## Mus musculus Cyp11a1 (Cholesterol side-chain cleavage enzyme, mitochondrial)

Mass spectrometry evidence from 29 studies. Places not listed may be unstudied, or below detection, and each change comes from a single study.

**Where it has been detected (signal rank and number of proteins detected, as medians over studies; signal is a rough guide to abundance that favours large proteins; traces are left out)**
granulosa cells; #36 of 3200 (1 study)
Y1 cells; #55 of 3400 (1 study)
testis; #360 of 5200 (9 studies, middle half 290 to 580)
ovary; #490 of 6900 (2 studies, 6 to 980)
oocytes; #1000 of 2800 (2 studies, 860 to 1200)
blood basophils; #1300 of 3700 (1 study)
mast cells; #2400 of 6600 (1 study)
full-grown oocytes; #1800 of 3400 (1 study)
spermatogonia; #2900 of 7300 (1 study)
Th2 cells; #3400 of 7200 (2 studies, 1800 to 4900)
Ba/F3 cells; #3400 of 5300 (2 studies, 3000 to 3800)
spermatocytes; #3900 of 7000 (1 study)
CD4+ T cells; #4500 of 6900 (2 studies, 4200 to 4700)
round spermatids; #4800 of 7000 (1 study)
hepatoma cells; #5900 of 8600 (1 study)

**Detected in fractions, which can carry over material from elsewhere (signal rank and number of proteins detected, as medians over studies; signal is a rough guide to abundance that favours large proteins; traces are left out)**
placenta, extracellular vesicles; #140 of 1200 (1 study)

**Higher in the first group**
mouse Ba/F3 cells expressing FLT3-ITD with the insertion in the juxtamembrane domain; quizartinib (24 h) vs untreated: 3.3× (n=4)
mouse Ba/F3 cells expressing FLT3-ITD with the insertion in the tyrosine kinase domain; quizartinib (24 h) vs untreated: 2× (n=4)
membrane fraction of bone marrow cells from INR leukemic mice cultured ex vivo; methyl beta-cyclodextrin (24 h) vs vehicle: 1.8× (n=3)
cytoplasmic fraction of bone marrow cells from INR leukemic mice co-cultured with bone marrow endothelial cells; Compound 27 Elovl1 inhibitor (5 days) vs vehicle: 2× (n=3)
primary CD4+ T cells from mice transduced with an empty vector; CD3/CD28 activation for 48 h vs non-stimulated, empty vector: 2.6× (n=4)
cultured primary mouse mast cells; IL-4 and IL-33 vs untreated: 1.7× (n=4)
cultured primary mouse mast cells; IgE, IL-4 and IL-33 vs untreated: 1.7× (n=4)
testis of 11-month-old male mice; human aromatase overexpression (AROM+) vs wild type: 7.7× (n=3)
testes of adult mice; Mov10l1 conditional knockout vs littermate control: 2.3× (n=5)

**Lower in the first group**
in vitro activated cytotoxic T lymphocytes from mouse, maintained in IL-2; Usp30 knockout vs wild type, IL-2 maintained: 7.3× (n=4)
in vitro activated cytotoxic T lymphocytes from mouse, maintained in IL-2; Usp30 knockout vs wild type, both restimulated with anti-CD3 for 4.5 h: 3.2× (n=4)
in vitro activated cytotoxic T lymphocytes from mouse, maintained in IL-2; Usp30 knockout vs wild type, both restimulated with anti-CD3 for 4.5 h plus cycloheximide: 9.7× (n=4)
in vitro activated cytotoxic T lymphocytes from mouse, maintained in IL-2; cycloheximide vs none, during 4.5 h anti-CD3 restimulation, Usp30 knockout: 3.4× (n=4)
sorted male germ cells from mouse testis; zygotene vs leptotene spermatocytes: 1.5× (n=3)